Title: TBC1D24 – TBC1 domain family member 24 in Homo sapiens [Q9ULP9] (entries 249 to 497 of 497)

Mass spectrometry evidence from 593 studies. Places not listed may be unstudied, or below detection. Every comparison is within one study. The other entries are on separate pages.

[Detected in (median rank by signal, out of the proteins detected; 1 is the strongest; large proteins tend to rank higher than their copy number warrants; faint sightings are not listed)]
- kidney endothelial cells  no. 4200 of 8500 (1 study)
- cervical squamous cell carcinoma cells  no. 3600 of 6300 (1 study)
- SW480 cells  no. 4100 of 7900 (5 studies, 3100 to 5300)
- 22Rv1 cells  no. 3600 of 6300 (4 studies, 3400 to 4200)
- CD4+ CAR-T cells  no. 3300 of 5100 (1 study)
- pancreatic stroma  no. 3300 of 5300 (1 study)
- ME-1 cells  no. 3500 of 5800 (1 study)
- embryonic stem cells  no. 4400 of 9000 (3 studies, 3700 to 4500)
- RS4;11 cells  no. 3500 of 5800 (1 study)
- mesenchymal stem cells  no. 4000 of 7500 (1 study)
- ovarian tumor  no. 3900 of 7300 (3 studies, 3200 to 4000)
- tumor  no. 3700 of 6200 (1 study)
- SK-MEL-2 cells  no. 3800 of 6600 (1 study)
- 143B cells  no. 3100 of 4500 (1 study)
- EA.hy926 cells  no. 4200 of 7900 (2 studies, 4100 to 4200)
- ARPE-19 cells  no. 4300 of 8300 (1 study)
- brain endothelial cells  no. 4300 of 8500 (1 study)
- MCF10A cells  no. 4000 of 7300 (4 studies, 3500 to 4400)
- DLD-1 cells  no. 4500 of 8900 (3 studies, 2800 to 4500)
- WM239A cells  no. 4000 of 7200 (1 study)
- fibroblasts (Homo sapiens with human cytomegalovirus)  no. 3800 of 6600 (1 study)
- HMC3 cells  no. 4300 of 8200 (1 study)
- NB4 cells  no. 3700 of 6000 (1 study)
- T-REx-293 cells  no. 4500 of 8900 (1 study)
- fibroblasts  no. 4000 of 7000 (4 studies, 1600 to 4900)
- A375 cells  no. 3700 of 6100 (8 studies, middle half 3500 to 4200)
- MDA-MB-231-LM2 cells  no. 3600 of 5600 (1 study)
- SW620 cells  no. 3900 of 6800 (3 studies, 3000 to 4000)
- renal proximal tubular epithelial cells  no. 3800 of 6400 (1 study)
- U2OS cells  no. 4000 of 7000 (8 studies, middle half 3400 to 4500)
- GP2d cells  no. 3800 of 6200 (1 study)
- SKM-1 cells  no. 3700 of 6000 (1 study)
- MD55A3 cells  no. 4200 of 7700 (1 study)
- hepatic stellate cells  no. 3900 of 6400 (1 study)
- PC-3 cells  no. 4200 of 7500 (5 studies, 2800 to 4700)
- tumor pericytes  no. 3600 of 5600 (1 study)
- breast  no. 3900 of 6600 (2 studies, 3800 to 4100)
- CD34+ hematopoietic stem/progenitor cells  no. 4000 of 7000 (1 study)
- GAMG cells  no. 3900 of 6600 (1 study)
- renal proximal tubular epithelial cells (Homo sapiens with BK polyomavirus)  no. 3900 of 6400 (1 study)
- SU.86.86 cells  no. 4300 of 7900 (1 study)
- vertebra bone marrow  no. 3600 of 5400 (1 study)
- OPM-2 cells  no. 4400 of 8100 (1 study)
- metastatic pancreatic ductal adenocarcinoma tumor  no. 4100 of 7000 (1 study)
- aortic smooth muscle cells  no. 3500 of 5300 (1 study)
- T cells  no. 3500 of 5100 (1 study)
- GSC456 glioblastoma stem cells  no. 4100 of 7000 (1 study)
- left atrium  no. 3600 of 5300 (1 study)
- pancreatic neuroendocrine neoplasm  no. 4100 of 7000 (1 study)
- MDA-MB-231 cells  no. 4000 of 6600 (9 studies, middle half 3400 to 4200)
- A549 cells  no. 4300 of 7500 (13 studies, middle half 3900 to 4500)
- right atrium  no. 3600 of 5200 (2 studies, 3500 to 3600)
- intestinal organoid monolayers (Homo sapiens with microbial community)  no. 3900 of 6300 (1 study)
- U1 cells (Homo sapiens with Human immunodeficiency virus 1)  no. 4000 of 6400 (1 study)
- THP-1 macrophages (Homo sapiens with Vaccinia virus)  no. 4200 of 7200 (1 study)
- pancreatic tumor  no. 4500 of 8200 (2 studies, 3000 to 6000)
- H1299 cells  no. 4300 of 7500 (2 studies, 3600 to 5000)
- iPSC-derived macrophages  no. 4800 of 9100 (1 study)
- Mast97 cells  no. 4700 of 8700 (1 study)
- NCI-H1568 cells  no. 4200 of 7200 (1 study)
- SEM cells  no. 4500 of 8100 (1 study)
- U-937 cells  no. 4000 of 6400 (3 studies, 3900 to 4200)
- HAP1 cells  no. 4300 of 7100 (7 studies, 2900 to 5600)
- H460 cells  no. 4100 of 6500 (1 study)
- SUM159PT cells  no. 3900 of 6000 (4 studies, 3600 to 4400)
- KCNR cells  no. 4700 of 8700 (1 study)
- NCI-H2030 cells  no. 4000 of 6200 (1 study)
- A549-ACE2 cells (Homo sapiens with Severe acute respiratory syndrome coronavirus 2)  no. 4100 of 6300 (1 study)
- PL-21 cells  no. 3900 of 5700 (1 study)
- colorectal cancer organoids  no. 4100 of 6400 (1 study)
- MIA PaCa-2 cells  no. 4200 of 6500 (4 studies, 3700 to 4600)
- LM2 cells  no. 4300 of 7100 (1 study)
- peripheral blood leukemia cells  no. 3900 of 5700 (2 studies)
- LPS141 cells  no. 4200 of 6600 (1 study)
- MM.1S cells  no. 4500 of 7600 (2 studies, 4200 to 4900)
- jejunal enteroids  no. 4300 of 6700 (1 study)
- LP-1 cells  no. 4700 of 8100 (1 study)
- Huh7 cells (Homo sapiens with MERS coronavirus)  no. 4300 of 6900 (1 study)
- MM6 cells  no. 4000 of 5900 (1 study)
- VCaP cells  no. 4100 of 6300 (2 studies, 3300 to 4900)
- A549 cells (Homo sapiens with Human adenovirus C serotype 5)  no. 3900 of 5600 (1 study)
- osteoblasts  no. 4400 of 7100 (1 study)
- SET-2 cells  no. 4100 of 5900 (1 study)
- blastocyst  no. 4000 of 5800 (1 study)
- MDA-MB-468 cells  no. 4800 of 8200 (2 studies, 3900 to 5700)
- retinal pigment epithelium  no. 4500 of 7100 (1 study)
- head and neck squamous cell carcinoma tumor  no. 5100 of 9200 (1 study)
- KBM-7 cells  no. 4600 of 7500 (1 study)
- OV81.2 cells  no. 4500 of 7200 (1 study)
- osteosarcoma cells  no. 4500 of 7100 (1 study)
- 293T cells  no. 4600 of 7600 (1 study)
- cardiac organoids  no. 4300 of 6600 (1 study)
- Huh7 cells  no. 4600 of 7600 (7 studies, 4200 to 5500)
- 293T cells (Homo sapiens with Severe acute respiratory syndrome coronavirus 2)  no. 4700 of 7600 (1 study)
- BT-549 cells  no. 4600 of 7500 (1 study)
- T47D cells  no. 4200 of 6200 (2 studies, 3700 to 4800)
- A549-ACE2 cells  no. 4300 of 6300 (1 study)
- RC-K8 cells  no. 4800 of 7800 (1 study)
- bone marrow mesenchymal stem cells  no. 4500 of 7100 (1 study)
- KG-1 cells  no. 4200 of 6000 (1 study)
- induced pluripotent stem cells  no. 4700 of 7600 (4 studies, 2500 to 5100)
- LS1034 cells  no. 4800 of 7900 (1 study)
- kidney tubular epithelial cells  no. 5200 of 9200 (1 study)
- HaCaT cells  no. 5200 of 9000 (2 studies, 4900 to 5600)
- Huh7 cells (Homo sapiens with Severe acute respiratory syndrome coronavirus 2)  no. 4800 of 7600 (1 study)
- giant cell tumor of bone cells  no. 4600 of 7000 (1 study)
- BLM cells  no. 4900 of 7700 (1 study)
- fibroblasts (Homo sapiens with Murine respirovirus)  no. 4800 of 7300 (1 study)
- NCI-H1975 cells  no. 5000 of 7900 (1 study)
- EBC-1 cells  no. 4700 of 7100 (1 study)
- hESC-derived organoids  no. 4700 of 7200 (1 study)
- liver sinusoidal endothelial cells  no. 4700 of 6800 (1 study)
- SK-MEL-147 cells  no. 5000 of 8000 (1 study)
- JJN-3 cells  no. 5200 of 8400 (1 study)
- foreskin fibroblasts  no. 4800 of 7200 (1 study)
- colorectal tumor  no. 5100 of 8000 (2 studies, 4100 to 6200)
- A431 cells  no. 5100 of 8000 (2 studies, 5100 to 5200)
- microglia  no. 4900 of 7200 (1 study)
- NCI-H929 cells  no. 5300 of 8500 (1 study)
- skin organoid epidermis  no. 4900 of 7100 (1 study)
- cholangiocytes  no. 5100 of 7500 (1 study)
- HFFF-TERT fibroblasts (Homo sapiens with human cytomegalovirus)  no. 5000 of 7300 (1 study)
- A2780 cells  no. 5100 of 7600 (2 studies, 4900 to 5300)
- iPSC-derived cardiomyocytes  no. 6300 of 11000 (1 study)
- gastric cancer cell lines  no. 5200 of 7500 (1 study)
- lentoid bodies  no. 5800 of 8700 (1 study)

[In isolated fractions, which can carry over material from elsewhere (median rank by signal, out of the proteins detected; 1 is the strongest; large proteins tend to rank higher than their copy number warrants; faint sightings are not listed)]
- red blood cells, membranes  no. 280 of 1100 (1 study)
- hippocampus, lysis buffer extract  no. 580 of 4300 (1 study)
- white matter, extracellular vesicles  no. 760 of 3500 (1 study)
- plasma cells, cell surface  no. 840 of 3500 (1 study)
- MOLM-14 cells, extracellular vesicles  no. 770 of 2800 (1 study)
- hippocampus, RIPA buffer extract  no. 1100 of 4200 (1 study)
- cerebral cortex, synaptoneurosomes  no. 1200 of 5400 (1 study)
- spinal cord, synaptoneurosomes  no. 1400 of 5500 (1 study)
- angular gyrus, Sarkosyl-soluble fraction  no. 1200 of 4000 (1 study)
- LAPC-4 cells, extracellular vesicles  no. 1500 of 5600 (1 study)
- angular gyrus, sarkosyl-insoluble fraction  no. 2000 of 7500 (1 study)
- IMR-90 cells, insoluble fraction  no. 2100 of 7300 (1 study)

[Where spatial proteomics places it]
- plasma membrane  HEK293 cells, THP-1 cells, iNeurons
- cytosol  NCI-H2009 cells, SGBS adipocytes
- cytosol, including cytoskeleton  HCC827 cells, NCI-H322 cells

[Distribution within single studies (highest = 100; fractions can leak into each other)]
- pleura cancer cell lines 100, thyroid cancer cells 99, haematopoietic and lymphoid cancer cell lines 80, breast cancer cell lines 74, down to upper aerodigestive tract cancer cell lines 41
- SK-BR-3 cells 100, HCC70 cells 69, HCC1187 cells 60, MCF7 cells 50, down to HCC1569 cells 41
- COG-LL-394h cells 100, MN-60 cells 86, ALL-PO cells 81, LC4-1 cells 80, down to HPB-ALL cells 27
- TT cells 100, COR-L24 cells 46, KYSE-270 cells 36, SU.86.86 cells 31
- HUVEC 100, iPSC-derived endothelial cells 83, induced pluripotent stem cells 36
- adipocytes 100, white adipose tissue 70, stromal vascular fraction 33

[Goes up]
- human 22Rv1 prostate cancer cells | PeS-9 (4 µM, 48 h) vs DMSO vehicle | quantified only in PeS-9 48 h (n=3)
- human 22Rv1 prostate cancer cells vs human RWPE-1 benign prostate epithelial cells | 22Rv1 prostate cancer cells vs benign RWPE-1 cells, both in MEM | 5.6x (n=3)
- human Calu-3 cells | SARS-CoV-2 infection (24 h) vs mock | 1.6x (n=3)
- human cerebral organoids derived from stem cells | day 43 vs day 0 of differentiation | 1.3x (n=4)
- human cerebral organoids derived from stem cells | day 70 vs day 0 of differentiation | 2x (n=4)
- human cerebral organoids derived from stem cells | day 120 vs day 0 of differentiation | 2.2x (n=4)
- cortical neurons differentiated from human induced pluripotent stem cells vs neural progenitor cells differentiated from human induced pluripotent stem cells | neurons vs neural progenitor cells | quantified only in Neurons (n=6)
- 10-week cortical organoids differentiated from human induced pluripotent stem cells vs human induced pluripotent stem cells (UCLiOO017-A-1 line) | cortical organoids (IDMA medium) vs undifferentiated iPSCs | 13x (n=3)
- 10-week cortical organoids differentiated from human induced pluripotent stem cells vs human induced pluripotent stem cells (UCLiOO017-A-1 line) | cortical organoids (BrainPhys medium) vs undifferentiated iPSCs | 16x (n=3)
- human neural stem cells differentiated in culture for 14 days vs human neural stem cells in culture | 14 days of differentiation (PBS) vs undifferentiated | 3.2x (n=3)
- human neocortex-derived neuroepithelial stem cell cultures | 60 days of differentiation vs undifferentiated stem cells | 2.6x (n=3)
- human neocortex-derived neuroepithelial stem cell cultures | 90 days of differentiation vs undifferentiated stem cells | 3.9x (n=3)
- patient-derived GNS166 glioma stem cells cultured as adherent neural stem cell cultures | 5 µM FRB44 vs untreated | 1.8x (n=4)
- patient-derived GNS166 glioma stem cells cultured as adherent neural stem cell cultures | 5 µM FRB56 vs untreated | 1.7x (n=4)
- NP-40-soluble fraction of human IMR90 lung fibroblasts | replicative senescent vs proliferative, both ATP-supplemented | 1.5x (n=4)
- human hiPSC-derived Ngn2-induced neurons vs human hiPSCs | Ngn2-induced neurons (18 days) vs hiPSCs | 47x (n=2)
- H9 human embryonic stem cells differentiating into induced neurons by NGN2 induction | day 1 vs day 0 of neuronal differentiation | 1.4x (n=2)
- H9 human embryonic stem cells differentiating into induced neurons by NGN2 induction | day 2 vs day 0 of neuronal differentiation | 1.8x (n=2)
- H9 human embryonic stem cells differentiating into induced neurons by NGN2 induction | day 4 vs day 0 of neuronal differentiation | 1.9x (n=2)
- H9 human embryonic stem cells differentiating into induced neurons by NGN2 induction | day 6 vs day 0 of neuronal differentiation | 2.4x (n=2); this study has 3 more such comparisons
- human iPSC-derived NGN2-induced glial-free excitatory neurons (igNeurons) differentiated from iPSCs | 9 days of differentiation vs undifferentiated iPSCs | 9.4x (n=3)
- human iPSC-derived NGN2-induced glial-free excitatory neurons (igNeurons) differentiated from iPSCs | day 40 neurons vs undifferentiated iPSCs | 9.1x (n=3)
- human iPSC-derived cells carrying doxycycline-inducible NGN2, cultured feeder-free | day 7 of neuronal induction vs undifferentiated iPSCs | 6.6x (n=3)
- human iPSC-derived cells carrying doxycycline-inducible NGN2, cultured feeder-free | day 14 of neuronal induction vs undifferentiated iPSCs | 8.1x (n=3)
- human iPSC-derived endothelial cells vs human induced pluripotent stem cells | iPSC-derived endothelial cells (day 21) vs undifferentiated iPSCs | 2.4x (n=3)
- human KOLF2.1J iPSCs differentiated into neurons in culture | day 3 of neuronal differentiation vs undifferentiated iPSCs | 2.8x (n=5)
- human KOLF2.1J iPSCs differentiated into neurons in culture | day 7 of neuronal differentiation vs undifferentiated iPSCs | 7.1x (n=5)
- human KOLF2.1J iPSCs differentiated into neurons in culture | day 10 of neuronal differentiation vs undifferentiated iPSCs | 11x (n=5)
- human KOLF2.1J iPSCs differentiated into neurons in culture | day 14 of neuronal differentiation vs undifferentiated iPSCs | 13x (n=5); this study has 2 more such comparisons
- human NGN3-inducible iPSC-derived neurons (NGN3m line) differentiated in culture | day 5 vs day 0 of doxycycline-induced NGN3 differentiation | quantified only in Day 5 (n=3)
- human NGN3-inducible iPSC-derived neurons (NGN3m line) differentiated in culture | day 5 vs day 3 of doxycycline-induced NGN3 differentiation | 3.3x (n=3)
- human Ff-I01 iPSCs differentiated into hepatocyte-like cells in 2D culture | day 4 of differentiation vs day 0 iPSCs | 3.1x (n=2)
- human Ff-I01 iPSCs differentiated into hepatocyte-like cells in 2D culture | day 7 of differentiation vs day 0 iPSCs | 2.6x (n=3)
- human Ff-I01 iPSCs differentiated into hepatocyte-like cells in 2D culture | day 9 of differentiation vs day 0 iPSCs | 2.7x (n=3)
- human Ff-I01 iPSCs differentiated into hepatocyte-like cells in 2D culture | day 11 of differentiation vs day 0 iPSCs | 2.5x (n=3); this study has 3 more such comparisons
- lysosomes isolated by Lyso-IP from human K562 CRISPRi cells (total lysosomal extract) | MYLIP knockdown vs non-targeting control | 1.5x (n=3)
- adjacent non-tumour kidney tissue from patients with chromophobe renal cell carcinoma | chromophobe renal cell carcinoma tumour vs adjacent healthy kidney tissue | 3.6x (n=10)
- immortalized human KM155C25 skeletal muscle satellite cells | differentiation day 2 (48 h) vs proliferating myoblasts (day -1) | 1.3x (n=3)
- immortalized human KM155C25 skeletal muscle satellite cells | differentiation day 3 (72 h) vs proliferating myoblasts (day -1) | 1.4x (n=3)
- immortalized human KM155C25 skeletal muscle satellite cells | differentiation day 4 (96 h) vs proliferating myoblasts (day -1) | 1.6x (n=3)
- human LNCaP prostate cancer cells vs human RWPE-1 benign prostate epithelial cells | LNCaP prostate cancer cells vs benign RWPE-1 cells, both in MEM | 5x (n=3)
- human LUHMES cells differentiated towards neurons in culture | day 15 of differentiation vs day 0, wild type | 2.5x (n=3)
- human MDA-MB-231 breast cancer cells | palbociclib (7 days) vs DMSO, serum-free medium for the last 24 h | 1.4x (n=3)
- primary human myotubes differentiated in culture from skeletal muscle myoblasts in serum-free medium | day 10 vs day 1 of differentiation, without IGF1 | 1.9x (n=4)
- primary human myotubes differentiated in culture from skeletal muscle myoblasts in serum-free medium | day 10 vs day 1 of differentiation, with IGF1 | 2.5x (n=4)
- human PC3 prostate cancer cells vs human RWPE-1 benign prostate epithelial cells | PC3 prostate cancer cells vs benign RWPE-1 cells, both in MEM | 3.3x (n=3)
- human ReNcell neural stem cells differentiated into neurons | day 3 vs day 0 of neuronal induction, 2D culture | 1.4x (n=2)
- human ReNcell neural stem cells differentiated into neurons | day 8 vs day 0 of neuronal induction, 2D culture | 1.8x (n=2)
- human ReNcell neural stem cells differentiated into neurons | day 18 vs day 0 of neuronal induction, 2D culture | 2x (n=2)
- human ReNcell neural stem cells differentiated into neurons | day 8 vs day 0 of neuronal induction, 3D culture | 1.5x (n=2)
- human ReNcell neural stem cells differentiated into neurons | day 18 vs day 0 of neuronal induction, 3D culture | 1.8x (n=2)
- human SH-SY5Y neuroblastoma cells | differentiated vs undifferentiated, wild type | 2.1x (n=3)
- chromatin fraction of human U2OS cells | H2O2 (60 min) vs untreated | 1.5x (n=4)
- human WI-38 fibroblast cells | aging vs control | 1.8x

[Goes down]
- primary B cells isolated from human peripheral blood and cultured | EBV infection (2 days) vs uninfected | 1.5x (n=3)
- primary B cells isolated from human peripheral blood and cultured | EBV infection (4 days) vs uninfected | 1.5x (n=3)
- primary B cells isolated from human peripheral blood and cultured | EBV infection (7 days) vs uninfected | 1.7x (n=3)
- primary B cells isolated from human peripheral blood and cultured | EBV infection (14 days) vs uninfected | 1.6x (n=3)
- human C3A hepatocellular carcinoma cells | 3D culture vs 2D culture | 1.5x (n=3)
- embryoid bodies differentiated from human HS980 embryonic stem cells vs human HS980 embryonic stem cells | embryoid body differentiation vs undifferentiated stem cells | 1.3x (n=3)
- microdissected parenchymal regions of pancreas from pancreatic ductal adenocarcinoma patients | neoplastic parenchyma vs histologically healthy acinar parenchyma | 2.7x (n=9)
- human induced pluripotent stem cells 201B7 vs human dermal fibroblasts HDF1388 in culture | iPSC 201B7 vs parental dermal fibroblasts | 4x (n=3)
- small extracellular vesicles from the supernatant of human iPSC-derived astrocytes | JC polyomavirus infection (day 21) vs mock infection | 1.6x (n=4)
- lysosomes isolated by Lyso-IP from human K562 CRISPRi cells (total lysosomal extract) | ATP6V1E1 knockdown vs non-targeting control | 2.1x (n=3)
- liver tissue from patients with hepatocellular carcinoma | hepatocellular carcinoma tumor vs adjacent non-tumor tissue | 1.7x (n=124)
- immune cell-depleted cell pellets (tumor, hepatocyte and stromal cells) from liver tissue of patients with hepatocellular carcinoma | hepatocellular carcinoma tumor vs adjacent non-tumorous liver | 2.6x (n=29)
- lung tissue of non-small cell lung cancer patients | lung tumor vs normal tumor-adjacent tissue | 1.6x (n=25)
- early-stage non-small cell lung cancer tumours | squamous cell carcinoma vs adenocarcinoma | 1.4x (n=32)
- hSYN1::dTomato-positive cells FACS-sorted from telencephalic organoids grown from human H9 dual reporter stem cells | day 120 vs day 40 in hSYN1::dTomato+ neurons | 1.3x (n=3)
- formalin-fixed paraffin-embedded pancreas tissue from people | acinar cell carcinoma vs normal | 1.9x (n=9)
- formalin-fixed paraffin-embedded pancreas tissue from people | pancreatoblastoma vs normal | 2.6x (n=9)
- laser-microdissected cells from formalin-fixed prostate tissue of a patient with signet ring cell carcinoma | signet ring carcinoma cells vs non-cancerous epithelial cells | 2.6x (n=3)
- chromatin fraction of human U2OS ARH3 knockout cells | olaparib vs DMSO, both ARH3 knockout with 90 min H2O2 | 1.9x (n=4)
- human UM-Chor1 chordoma cells expressing Cas9 | TBXT-inhibiting DARPin D4 vs control DARPin E3_5, both with non-targeting sgRNA | 1.6x (n=3)

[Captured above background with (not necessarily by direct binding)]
- Sid-bait resin pull-downs from human cultured cells | Sid bait pull-down vs resin without bait, untreated cells | 25x (n=3)
- Sid-bait resin pull-downs from human cultured cells | Sid bait pull-down vs resin without bait, monensin-treated cells | 180x (n=3)
- biotinylated DNA pull-downs from nuclear extracts of human glioblastoma stem cells | IQGAP3 promoter region 2 DNA pull-down vs control pull-down | quantified only in promoter region 2 (n=2)
- anti-EVI1 immunoprecipitates from nuclear lysates of human MUTZ3 cells vs IgG control immunoprecipitates from nuclear lysates of human MUTZ3 cells | EVI1 IP vs IgG IP, in 4x PLDLS cells | quantified only in EVI1 IP PLDLS (n=3)

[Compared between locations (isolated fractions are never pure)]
- Homo sapiens A549 cells | late vs early endosomes, infected without amphotericin B | 2.3x lower (n=3)
- Homo sapiens | primary adipocytes vs stromal vascular fraction | 2.5x higher (n=7)
- extracellular vesicles isolated by density gradient from postmortem brain tissue of individuals with Alzheimer's disease | density fraction 4 (endo-lysosomal-enriched EVs) vs fraction 1 (plasma membrane-enriched EVs) | 1.6x lower (n=8)
- extracellular vesicles isolated by density gradient from postmortem brain tissue of individuals with Alzheimer's disease | density fraction 7 (mitochondria-enriched EVs) vs fraction 4 (endo-lysosomal-enriched EVs) | 1.8x lower (n=8)
- extracellular vesicles isolated by density gradient from postmortem brain tissue of individuals with Alzheimer's disease | density fraction 8 vs fraction 1 | 2.1x lower (n=5)
- Homo sapiens CD4+ T cells | nucleus vs cytosol, resting cells | 3.8x lower (n=3)
- Homo sapiens CD4+ T cells | membrane/organelle fraction vs cytosol, resting cells | 3.4x lower (n=3)
- cortical brain tissue of healthy adult humans | isolated cerebral vessels vs bulk cortical tissue | 4.8x lower (n=4)
- Homo sapiens | foreskin fibroblasts vs H9 embryonic stem cells | 1.3x higher (n=3)
- Homo sapiens HEK293F cells | nuclear fraction vs cytoplasmic fraction | quantified only in cytoplasm input (n=4)
- Homo sapiens | HLE cells vs PH5CH hepatocytes | 1.8x lower (n=3)
- Homo sapiens | HUVECs vs iPSCs | 2.7x higher (n=3)
- Homo sapiens iPSC-derived cortical neurons | neurites vs somata, wild-type ZNF804A | 1.9x higher (n=5)
- extracellular vesicles from conditioned medium of human Jurkat cells | 100,000 g pellet vs 10,000 g pellet | 2.7x higher (n=3)
- Homo sapiens | liver sinusoidal endothelial cells vs hepatocytes | 3.4x lower (n=3)
- Homo sapiens | hSYN1::dTomato+ neurons vs SOX2::EGFP+ progenitors at day 40 | 1.9x higher (n=3)
- Homo sapiens | hSYN1::dTomato+ neurons vs SOX2::EGFP+ progenitors at day 60 | 1.3x higher (n=3)
- Homo sapiens | ductal organoids vs exocrine tissue | 2.4x lower (n=2)
- Homo sapiens | whole adipose tissue vs stromal vascular fraction | 2.2x higher (n=7)

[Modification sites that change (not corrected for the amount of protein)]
- S480 phosphorylation (Q9ULP9): human HCT116 cells | Salmonella infection (30 min) vs uninfected | 2x lower (n=3)
- S480 phosphorylation (Q9ULP9): differentiated human SGBS adipocytes at day 12 | 2 µM rosiglitazone vs solvent control | 4.1x higher (n=4)
- S480 phosphorylation (Q9ULP9): human pluripotent stem cells differentiating into cerebral organoids | 8 days vs 0 min of differentiation | 1.4x higher (n=4)
- T317 and/or S322 and/or S324 phosphorylation (Q9ULP9): human skin-derived mast cells cultured from skin | SCF (30 min) vs untreated | 4.2x lower (n=3)
- T317 and/or S322 and/or S324 phosphorylation (Q9ULP9): human skin-derived mast cells cultured from foreskin tissue | SCF (30 min) vs untreated | 4.2x lower (n=3)